Arabidopsis thaliana Probable sucrose-phosphatase 1 (SPP1) [Q9C8J4]

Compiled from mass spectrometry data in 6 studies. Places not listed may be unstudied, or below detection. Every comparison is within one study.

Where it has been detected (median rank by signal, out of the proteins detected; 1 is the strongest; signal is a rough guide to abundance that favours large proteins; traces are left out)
• root: rank 1300 of 6600 (3 studies, 940 to 3000)
• cell suspension culture: rank 2000 of 4800 (1 study)

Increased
• proUBQ10::sfGFP-MfnG (OMY-producing) vs wild type — roots of 14-day-old Arabidopsis thaliana seedlings grown on MS Gelzan plates — 1.9-fold (n=3)
• nitrogen starvation vs control with nitrogen, in atg5 knockout — Arabidopsis thaliana plants — 6.7-fold (n=4)
• nitrogen starvation vs control with nitrogen, in atg7 knockout — Arabidopsis thaliana plants — 6.8-fold (n=4)
• nitrogen starvation vs control with nitrogen, in atg8 nine-gene mutant — Arabidopsis thaliana plants — 4-fold (n=4)